Rhodotorula toruloides RHTO_03502 Translocation protein SEC63

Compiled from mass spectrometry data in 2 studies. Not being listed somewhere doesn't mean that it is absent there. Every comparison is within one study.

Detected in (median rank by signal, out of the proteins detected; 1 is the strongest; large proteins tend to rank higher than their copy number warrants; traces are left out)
• cultured cells	#1700 of 3000 (2 studies, 1600 to 1700)

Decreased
• Rhodotorula toruloides cells grown on xylose in batch bioreactors; 120 h stationary phase vs 48 h exponential phase: 1.5-fold (n=3)
• Rhodotorula toruloides cells grown on xylose in batch bioreactors; 168 h late stationary phase vs 48 h exponential phase: 1.7-fold (n=3)